**melR Melibiose operon regulatory protein, Escherichia coli**

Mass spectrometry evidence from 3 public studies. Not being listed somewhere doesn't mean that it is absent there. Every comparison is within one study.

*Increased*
Escherichia coli clinical strain B36 cells; human serum vs RPMI medium, 2 h: 7.2-fold (n=6)

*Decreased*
Escherichia coli ATCC 25922 grown to early stationary phase in Mueller-Hinton broth; nitroxoline-resistant mutant M7 vs wild type: 2.1-fold (n=4)
Escherichia coli ATCC 25922 cells grown in LB to early stationary phase; corramycin (0.125x MIC) vs DMSO: 2-fold (n=4)